# CTBP1 – C-terminal binding protein 1 in Gallus gallus

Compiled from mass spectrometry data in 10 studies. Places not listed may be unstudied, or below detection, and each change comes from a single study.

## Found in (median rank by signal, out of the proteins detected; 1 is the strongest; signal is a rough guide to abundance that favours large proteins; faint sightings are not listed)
- brain [no. 610 of 6300 (1 study)]
- DT40 cells [no. 950 of 5100 (2 studies, 880 to 1000)]
- embryonic fibroblasts [no. 840 of 2300 (1 study)]
- chondrogenic micromass culture [no. 1500 of 5900 (1 study)]
- midbrain [no. 1600 of 5800 (1 study)]
- skeletal muscle [no. 720 of 1000 (1 study)]
- bursa of Fabricius (Gallus gallus with Reticuloendotheliosis virus) [no. 2200 of 5600 (1 study)]
- liver [no. 2000 of 3300 (2 studies, 800 to 3200)]

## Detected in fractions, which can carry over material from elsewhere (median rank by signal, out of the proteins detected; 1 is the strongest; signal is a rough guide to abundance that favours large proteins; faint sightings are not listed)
- DT40 cells, chromatin [no. 780 of 4200 (1 study)]

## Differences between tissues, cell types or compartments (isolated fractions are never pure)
- migrasomes (collagen) vs cell body — Gallus gallus embryo cells — 2.4x lower (n=3)
- migrasomes (trypsin) vs cell body — Gallus gallus embryo cells — 2.3x lower (n=2)